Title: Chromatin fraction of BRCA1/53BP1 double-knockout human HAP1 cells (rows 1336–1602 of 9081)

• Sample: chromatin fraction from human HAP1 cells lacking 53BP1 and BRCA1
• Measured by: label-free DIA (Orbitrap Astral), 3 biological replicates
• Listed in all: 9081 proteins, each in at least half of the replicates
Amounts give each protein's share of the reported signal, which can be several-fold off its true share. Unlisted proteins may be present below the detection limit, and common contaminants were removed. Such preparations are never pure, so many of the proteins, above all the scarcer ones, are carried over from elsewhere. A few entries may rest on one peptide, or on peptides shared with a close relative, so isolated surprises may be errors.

1336. Carbonyl reductase [NADPH] 3 (CBR3/CBR1) | 94 ppm
1337. ER membrane protein complex subunit 8 (EMC8) | 94 ppm
1338. Glutaredoxin-3 (GLRX3) | 94 ppm
1339. Small ribosomal subunit protein eS21 (RPS21) | 94 ppm
1340. Protein kish-A (TMEM167A) | 94 ppm
1341. RNA cytosine C(5)-methyltransferase NSUN2 (NSUN2) | 94 ppm
1342. E3 ubiquitin-protein ligase RING2 (RNF2/RING1) | 94 ppm
1343. Eukaryotic translation initiation factor 5 (EIF5) | 94 ppm
1344. Mitochondrial Rho GTPase 2 (RHOT2) | 94 ppm
1345. Presequence protease, mitochondrial (PITRM1) | 94 ppm
1346. Septin-9 (SEPTIN9) | 94 ppm
1347. Microtubule-associated protein 1B (MAP1B) | 94 ppm
1348. Peripheral plasma membrane protein CASK (CASK) | 93 ppm
1349. Tumor protein D54 (TPD52L2) | 93 ppm
1350. Glycine--tRNA ligase (GARS1) | 93 ppm
1351. Peptidyl-tRNA hydrolase 2, mitochondrial (PTRH2) | 92 ppm
1352. Adenosine 5'-monophosphoramidase HINT1 (HINT1) | 92 ppm
1353. C-terminal-binding protein 1 (CTBP1/CTBP2) | 92 ppm
1354. Serine/arginine repetitive matrix protein 1 (SRRM1) | 92 ppm
1355. Aspartyl/asparaginyl beta-hydroxylase (ASPH) | 92 ppm
1356. Large ribosomal subunit protein mL55 (MRPL55) | 92 ppm
1357. GMP synthase [glutamine-hydrolyzing] (GMPS) | 92 ppm
1358. NADH dehydrogenase [ubiquinone] 1 alpha subcomplex assembly factor 4 (NDUFAF4) | 92 ppm
1359. Zinc finger protein ubi-d4 (DPF2) | 92 ppm
1360. Coiled-coil domain-containing protein 18 (CCDC18) | 92 ppm
1361. ATP-binding cassette sub-family F member 1 (ABCF1) | 92 ppm
1362. High affinity cationic amino acid transporter 1 (SLC7A1) | 92 ppm
1363. SRSF protein kinase 1 (SRPK1) | 92 ppm
1364. Large ribosomal subunit protein uL13 (RPL13A/RPL13AP3) | 92 ppm
1365. Translation machinery-associated protein 16 (TMA16) | 91 ppm
1366. Enhancer of mRNA-decapping protein 3 (EDC3) | 91 ppm
1367. Ubiquitin carboxyl-terminal hydrolase 5 (USP5) | 91 ppm
1368. Mortality factor 4-like protein 1 (MORF4L1/MORF4L2) | 91 ppm
1369. Uridine 5'-monophosphate synthase (UMPS) | 91 ppm
1370. B-cell CLL/lymphoma 7 protein family member A (BCL7A/BCL7C/BCL7B) | 91 ppm
1371. RNA 3'-terminal phosphate cyclase-like protein (RCL1) | 91 ppm
1372. Methylmalonate-semialdehyde/malonate-semialdehyde dehydrogenase [acylating], mitochondrial (ALDH6A1) | 91 ppm
1373. Transmembrane 9 superfamily member 3 (TM9SF3) | 91 ppm
1374. Protein Mis18-alpha (MIS18A) | 91 ppm
1375. Small ribosomal subunit protein mS39 (PTCD3) | 91 ppm
1376. Small subunit processome component 20 homolog (UTP20) | 90 ppm
1377. Guanine nucleotide-binding protein G(i) subunit alpha-3 (GNAI3) | 90 ppm
1378. Cytochrome b-c1 complex subunit 7 (UQCRB) | 90 ppm
1379. Large ribosomal subunit protein mL62 (MRPL58) | 90 ppm
1380. N-alpha-acetyltransferase 10 (NAA10) | 90 ppm
1381. Aurora kinase B (AURKB) | 90 ppm
1382. Leucine-rich repeat-containing protein 1 (LRRC1) | 89 ppm
1383. DNA repair nuclease/redox regulator APEX1 (APEX1) | 89 ppm
1384. Peptidyl-prolyl cis-trans isomerase FKBP11 (FKBP11) | 89 ppm
1385. Lanosterol 14-alpha demethylase (CYP51A1) | 89 ppm
1386. U6 snRNA-associated Sm-like protein LSm7 (LSM7) | 89 ppm
1387. Tubulin alpha-1A chain (TUBA1A) | 89 ppm
1388. Alcohol dehydrogenase class-3 (ADH5) | 89 ppm
1389. Reticulocalbin-1 (RCN1) | 89 ppm
1390. Cold shock domain-containing protein E1 (CSDE1) | 89 ppm
1391. 4-trimethylaminobutyraldehyde dehydrogenase (ALDH9A1) | 89 ppm
1392. Histidine--tRNA ligase, cytoplasmic (HARS1) | 89 ppm
1393. Dolichyl-diphosphooligosaccharide--protein glycosyltransferase subunit DAD1 (DAD1) | 89 ppm
1394. RNA transcription, translation and transport factor protein (RTRAF) | 88 ppm
1395. Carnitine O-palmitoyltransferase 2, mitochondrial (CPT2) | 88 ppm
1396. Structural maintenance of chromosomes protein 4 (SMC4) | 88 ppm
1397. Hypoxia up-regulated protein 1 (HYOU1) | 88 ppm
1398. Signal recognition particle subunit SRP72 (SRP72) | 88 ppm
1399. Structural maintenance of chromosomes protein 6 (SMC6) | 88 ppm
1400. Lymphokine-activated killer T-cell-originated protein kinase (PBK) | 88 ppm
1401. Thioredoxin domain-containing protein 17 (TXNDC17) | 88 ppm
1402. Septin-6 (SEPTIN6) | 88 ppm
1403. Glutathione synthetase (GSS) | 87 ppm
1404. Cell division cycle-associated protein 2 (CDCA2) | 87 ppm
1405. Glypican-4 (GPC4/GPC6) | 87 ppm
1406. SURP and G-patch domain-containing protein 2 (SUGP2) | 87 ppm
1407. N-terminal Xaa-Pro-Lys N-methyltransferase 1 (NTMT1) | 87 ppm
1408. Phosphoenolpyruvate carboxykinase [GTP], mitochondrial (PCK2) | 87 ppm
1409. Prenylcysteine oxidase 1 (PCYOX1) | 87 ppm
1410. Peptidyl-prolyl cis-trans isomerase-like 3 (PPIL3) | 87 ppm
1411. Transcription initiation factor TFIID subunit 6 (TAF6) | 87 ppm
1412. CD63 antigen (CD63) | 87 ppm
1413. Large ribosomal subunit protein bL20m (MRPL20) | 87 ppm
1414. Microsomal glutathione S-transferase 2 (MGST2) | 87 ppm
1415. SUMO-activating enzyme subunit 1 (SAE1) | 87 ppm
1416. Periodic tryptophan protein 1 homolog (PWP1) | 87 ppm
1417. Ubiquitin-conjugating enzyme E2 G2 (UBE2G2) | 87 ppm
1418. Four and a half LIM domains protein 1 (FHL1) | 87 ppm
1419. ADP-ribosylation factor 6 (ARF6) | 86 ppm
1420. Cyclic AMP-dependent transcription factor ATF-1 (ATF1/CREB1) | 86 ppm
1421. Methylmalonyl-CoA mutase, mitochondrial (MMUT) | 86 ppm
1422. Cleavage stimulation factor subunit 3 (CSTF3) | 86 ppm
1423. Structural maintenance of chromosomes flexible hinge domain-containing protein 1 (SMCHD1) | 86 ppm
1424. Sphingomyelin phosphodiesterase 4 (SMPD4) | 86 ppm
1425. Nucleoporin Nup43 (NUP43) | 86 ppm
1426. Transcription factor BTF3 homolog 4 (BTF3L4) | 86 ppm
1427. Spliceosome-associated protein CWC15 homolog (CWC15) | 86 ppm
1428. Ferritin heavy chain (FTH1) | 85 ppm
1429. Aladin (AAAS) | 85 ppm
1430. Junction plakoglobin (JUP/CTNNB1) | 85 ppm
1431. Thioredoxin domain-containing protein 12 (TXNDC12) | 85 ppm
1432. UDP-N-acetylglucosamine--peptide N-acetylglucosaminyltransferase 110 kDa subunit (OGT) | 85 ppm
1433. Thioredoxin reductase 1, cytoplasmic (TXNRD1) | 85 ppm
1434. Coxsackievirus and adenovirus receptor (CXADR) | 85 ppm
1435. Glycerol-3-phosphate dehydrogenase, mitochondrial (GPD2) | 85 ppm
1436. Structural maintenance of chromosomes protein 2 (SMC2) | 85 ppm
1437. Nucleolar protein 11 (NOL11) | 85 ppm
1438. AP-1 complex subunit gamma-1 (AP1G1) | 85 ppm
1439. KH domain-containing RNA-binding protein QKI (QKI) | 85 ppm
1440. Prosaposin (PSAP) | 85 ppm
1441. High mobility group protein 20A (HMG20A) | 85 ppm
1442. Shugoshin 1 (SGO1) | 85 ppm
1443. Extended synaptotagmin-2 (ESYT2) | 84 ppm
1444. NADH dehydrogenase [ubiquinone] flavoprotein 1, mitochondrial (NDUFV1) | 84 ppm
1445. Ataxin-10 (ATXN10) | 84 ppm
1446. Centrosomal protein of 170 kDa (CEP170/CEP170B) | 84 ppm
1447. Protein OS-9 (OS9) | 84 ppm
1448. Serpin B6 (SERPINB6) | 84 ppm
1449. Symplekin (SYMPK) | 84 ppm
1450. All trans-polyprenyl-diphosphate synthase PDSS1 (PDSS1) | 84 ppm
1451. Cyclic AMP-responsive element-binding protein 1 (CREB1) | 84 ppm
1452. Alpha-aminoadipic semialdehyde synthase, mitochondrial (AASS) | 84 ppm
1453. Transmembrane protein 245 (TMEM245) | 84 ppm
1454. Methylcrotonoyl-CoA carboxylase beta chain, mitochondrial (MCCC2) | 83 ppm
1455. RNA demethylase ALKBH5 (ALKBH5) | 83 ppm
1456. SWI/SNF complex subunit SMARCC2 (SMARCC2) | 83 ppm
1457. p21-activated protein kinase-interacting protein 1 (PAK1IP1) | 83 ppm
1458. Signal recognition particle subunit SRP68 (SRP68) | 83 ppm
1459. M-phase phosphoprotein 6 (MPHOSPH6) | 83 ppm
1460. Asparagine synthetase [glutamine-hydrolyzing] (ASNS) | 83 ppm
1461. Prefoldin subunit 2 (PFDN2) | 83 ppm
1462. Glycine cleavage system H protein, mitochondrial (GCSH) | 83 ppm
1463. Small ribosomal subunit protein uS19 (RPS15) | 83 ppm
1464. Coatomer subunit beta' (COPB2) | 83 ppm
1465. Large ribosomal subunit protein uL22m (MRPL22) | 83 ppm
1466. Large ribosomal subunit protein eL21 (RPL21) | 82 ppm
1467. Glutamine--tRNA ligase (QARS1) | 82 ppm
1468. Putative heat shock protein HSP 90-beta 4 (HSP90AB4P) | 82 ppm
1469. WD repeat-containing protein 5 (WDR5) | 82 ppm
1470. Arginine and glutamate-rich protein 1 (ARGLU1) | 82 ppm
1471. WD repeat-containing protein 18 (WDR18) | 82 ppm
1472. Lysosomal Pro-X carboxypeptidase (PRCP) | 82 ppm
1473. 45 kDa calcium-binding protein (SDF4) | 82 ppm
1474. Cleavage and polyadenylation specificity factor subunit 1 (CPSF1) | 82 ppm
1475. Polycomb protein SUZ12 (SUZ12) | 82 ppm
1476. Mediator of DNA damage checkpoint protein 1 (MDC1) | 82 ppm
1477. Integrator complex subunit 3 (INTS3) | 82 ppm
1478. Protein PBDC1 (PBDC1) | 82 ppm
1479. N-alpha-acetyltransferase 15, NatA auxiliary subunit (NAA15) | 81 ppm
1480. Methylosome protein WDR77 (WDR77) | 81 ppm
1481. Alpha-centractin (ACTR1A) | 81 ppm
1482. Endoplasmic reticulum transmembrane helix translocase (ATP13A1) | 81 ppm
1483. G2/mitotic-specific cyclin-B1 (CCNB1) | 81 ppm
1484. Synaptic vesicle membrane protein VAT-1 homolog (VAT1) | 81 ppm
1485. Large ribosomal subunit protein mL63 (MRPL57) | 81 ppm
1486. Nucleolar complex protein 2 homolog (NOC2L) | 81 ppm
1487. Mitochondrial fission regulator 1 (MTFR1) | 81 ppm
1488. Glia maturation factor beta (GMFB) | 81 ppm
1489. M-phase phosphoprotein 8 (MPHOSPH8) | 81 ppm
1490. Tyrosine-protein kinase Lyn (LYN/HCK/YES1/…) | 81 ppm
1491. Large ribosomal subunit protein uL13m (MRPL13) | 81 ppm
1492. Condensin complex subunit 3 (NCAPG) | 81 ppm
1493. Spectrin beta chain, non-erythrocytic 2 (SPTBN2) | 81 ppm
1494. 1-acyl-sn-glycerol-3-phosphate acyltransferase beta (AGPAT2) | 81 ppm
1495. Serine/arginine repetitive matrix protein 2 (SRRM2) | 80 ppm
1496. Dolichyl pyrophosphate Glc1Man9GlcNAc2 alpha-1,3-glucosyltransferase (ALG8) | 80 ppm
1497. Large ribosomal subunit protein mL38 (MRPL38) | 80 ppm
1498. Large ribosomal subunit protein eL19 (RPL19) | 80 ppm
1499. DnaJ homolog subfamily C member 9 (DNAJC9) | 80 ppm
1500. Testis-expressed protein 10 (TEX10) | 80 ppm
1501. COP9 signalosome complex subunit 2 (COPS2) | 80 ppm
1502. Vacuolar protein sorting-associated protein 26A (VPS26A) | 80 ppm
1503. Calponin-2 (CNN2) | 80 ppm
1504. ATP synthase mitochondrial F1 complex assembly factor 1 (ATPAF1) | 80 ppm
1505. Erlin-1 (ERLIN1) | 80 ppm
1506. Kanadaptin (SLC4A1AP) | 80 ppm
1507. Aspartate aminotransferase, cytoplasmic (GOT1) | 80 ppm
1508. Nuclear transcription factor Y subunit gamma (NFYC) | 80 ppm
1509. Glucose-6-phosphate 1-dehydrogenase (G6PD) | 79 ppm
1510. ADP-ribosylation factor-like protein 8B (ARL8B) | 79 ppm
1511. Large ribosomal subunit protein uL24 (RPL26/RPL26L1) | 79 ppm
1512. Probable ATP-dependent RNA helicase DDX41 (DDX41) | 79 ppm
1513. 3-hydroxyisobutyrate dehydrogenase, mitochondrial (HIBADH) | 79 ppm
1514. Ubiquitin-conjugating enzyme E2 K (UBE2K) | 79 ppm
1515. Sorting nexin-3 (SNX3/SNX12) | 79 ppm
1516. Tyrosine--tRNA ligase, mitochondrial (YARS2) | 79 ppm
1517. Large ribosomal subunit protein uL4m (MRPL4) | 79 ppm
1518. Proteasome activator complex subunit 1 (PSME1) | 79 ppm
1519. Small ribosomal subunit protein bS16m (MRPS16) | 79 ppm
1520. V-type proton ATPase subunit B, brain isoform (ATP6V1B2) | 79 ppm
1521. Fatty acid CoA ligase Acsl3 (ACSL3) | 79 ppm
1522. Thioredoxin-related transmembrane protein 4 (TMX4) | 79 ppm
1523. Histone-lysine N-methyltransferase SETD2 (SETD2) | 79 ppm
1524. Peroxisomal multifunctional enzyme type 2 (HSD17B4) | 79 ppm
1525. Large ribosomal subunit protein mL48 (MRPL48) | 79 ppm
1526. Large ribosomal subunit protein mL37 (MRPL37) | 79 ppm
1527. Phosphatidylserine synthase 1 (PTDSS1) | 79 ppm
1528. Vesicle-associated membrane protein 7 (VAMP7) | 79 ppm
1529. Large ribosomal subunit protein uL29m (MRPL47) | 79 ppm
1530. Isoleucine--tRNA ligase, mitochondrial (IARS2) | 79 ppm
1531. Enkurin domain-containing protein 1 (ENKD1) | 79 ppm
1532. D-dopachrome decarboxylase (DDT/DDTL) | 78 ppm
1533. Lipid scramblase CLPTM1L (CLPTM1L) | 78 ppm
1534. Scavenger receptor class B member 1 (SCARB1) | 78 ppm
1535. RWD domain-containing protein 1 (RWDD1) | 78 ppm
1536. Dehydrogenase/reductase SDR family member 7 (DHRS7) | 78 ppm
1537. DNA-directed RNA polymerases I and III subunit RPAC1 (POLR1C) | 78 ppm
1538. RNA polymerase II-associated factor 1 homolog (PAF1) | 78 ppm
1539. Protein PALS2 (PALS2) | 78 ppm
1540. Guanine nucleotide-binding protein G(z) subunit alpha (GNAZ) | 78 ppm
1541. Integrator complex subunit 8 (INTS8) | 78 ppm
1542. Utrophin (UTRN) | 78 ppm
1543. ATP-dependent 6-phosphofructokinase, platelet type (PFKP) | 78 ppm
1544. Stomatin (STOM) | 78 ppm
1545. Methyl-CpG-binding domain protein 2 (MBD2) | 78 ppm
1546. Acyl-coenzyme A thioesterase 13 (ACOT13) | 78 ppm
1547. Afadin (AFDN) | 78 ppm
1548. Protein Jade-1 (JADE1) | 77 ppm
1549. Ragulator complex protein LAMTOR1 (LAMTOR1) | 77 ppm
1550. NADH dehydrogenase [ubiquinone] 1 alpha subcomplex subunit 6 (NDUFA6) | 77 ppm
1551. Nucleoplasmin-3 (NPM3) | 77 ppm
1552. Protein Dr1 (DR1) | 77 ppm
1553. Mitochondrial import receptor subunit TOM20 homolog (TOMM20) | 77 ppm
1554. Superkiller complex protein 8 (SKIC8) | 76 ppm
1555. Zinc finger protein 638 (ZNF638) | 76 ppm
1556. tRNA methyltransferase 10 homolog C (TRMT10C) | 76 ppm
1557. Bromodomain-containing protein 4 (BRD4/BRD3) | 76 ppm
1558. Cytoskeleton-associated protein 5 (CKAP5) | 76 ppm
1559. Large ribosomal subunit protein bL28m (MRPL28) | 76 ppm
1560. Serine/threonine-protein phosphatase 5 (PPP5C) | 76 ppm
1561. Filamin-B (FLNB) | 76 ppm
1562. UBX domain-containing protein 4 (UBXN4) | 75 ppm
1563. CD151 antigen (CD151) | 75 ppm
1564. Catenin beta-1 (CTNNB1) | 75 ppm
1565. Zinc finger CCHC domain-containing protein 8 (ZCCHC8) | 75 ppm
1566. Polycomb protein EED (EED) | 75 ppm
1567. Methyl-CpG-binding protein 2 (MECP2) | 75 ppm
1568. Activity-dependent neuroprotector homeobox protein 2 (ADNP2) | 75 ppm
1569. Disks large homolog 1 (DLG1) | 75 ppm
1570. Protein TEX261 (TEX261) | 75 ppm
1571. Coenzyme Q-binding protein COQ10 homolog A, mitochondrial (COQ10A) | 75 ppm
1572. Ubiquitin recognition factor in ER-associated degradation protein 1 (UFD1) | 74 ppm
1573. Splicing regulator SDE2 (SDE2) | 74 ppm
1574. Protein PML (PML) | 74 ppm
1575. Integrin alpha-4 (ITGA4) | 74 ppm
1576. KRR1 small subunit processome component homolog (KRR1) | 74 ppm
1577. Phosphatidylinositol transfer protein beta isoform (PITPNB) | 74 ppm
1578. Etoposide-induced protein 2.4 homolog (EI24) | 74 ppm
1579. Probable glutathione peroxidase 8 (GPX8) | 74 ppm
1580. Vacuolar protein sorting-associated protein VTA1 homolog (VTA1) | 74 ppm
1581. General transcription factor 3C polypeptide 1 (GTF3C1) | 74 ppm
1582. SR-related and CTD-associated factor 4 (SCAF4) | 74 ppm
1583. Cleavage stimulation factor subunit 2 tau variant (CSTF2T/CSTF2) | 74 ppm
1584. Dynactin subunit 1 (DCTN1) | 74 ppm
1585. Quinone oxidoreductase (CRYZ) | 74 ppm
1586. Eukaryotic translation initiation factor 1A, X-chromosomal (EIF1AX/EIF1AY) | 74 ppm
1587. RUS family member 1 (RUSF1) | 73 ppm
1588. Pescadillo homolog (PES1) | 73 ppm
1589. Insulin-like growth factor 2 mRNA-binding protein 2 (IGF2BP2) | 73 ppm
1590. Nucleolar and spindle-associated protein 1 (NUSAP1) | 73 ppm
1591. Protein GOLM2 (GOLM2) | 73 ppm
1592. Septin-8 (SEPTIN8/SEPTIN11/SEPTIN6) | 73 ppm
1593. Proteasome subunit alpha type-2 (PSMA2) | 73 ppm
1594. Transcription elongation factor SPT4 (SUPT4H1) | 73 ppm
1595. Flotillin-1 (FLOT1) | 73 ppm
1596. BRI3-binding protein (BRI3BP) | 73 ppm
1597. Small ribosomal subunit protein uS3m (MRPS24) | 73 ppm
1598. Outer mitochondrial transmembrane helix translocase (ATAD1) | 73 ppm
1599. c-Myc-binding protein (MYCBP) | 73 ppm
1600. Mitochondrial genome maintenance exonuclease 1 (MGME1) | 73 ppm
1601. Enoyl-CoA delta isomerase 2 (ECI2) | 72 ppm
1602. Calcium uptake protein 2, mitochondrial (MICU2) | 72 ppm